== Uncharacterized protein (NVIE_027290) in Nitrososphaera viennensis [A0A060HPE4] ==

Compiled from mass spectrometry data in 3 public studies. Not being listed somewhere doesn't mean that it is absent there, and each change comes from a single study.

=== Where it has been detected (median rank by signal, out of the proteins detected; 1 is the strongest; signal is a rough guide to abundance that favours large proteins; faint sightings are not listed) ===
• cultured cells	no. 260 of 1100 (2 studies, 240 to 280)

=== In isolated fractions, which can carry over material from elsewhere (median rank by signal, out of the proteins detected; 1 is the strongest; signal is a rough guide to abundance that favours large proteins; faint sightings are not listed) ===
• cultured cells, membranes	no. 15 of 530 (1 study)

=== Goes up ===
• Nitrososphaera viennensis strain EN76 cultures | 0.1 mM vs 2 mM inorganic carbon, with catalase | 1.9x (n=9)
• Nitrososphaera viennensis strain EN76 cultures | 0 mM vs 0.25 mM inorganic carbon, with pyruvate | 2.6x (n=5)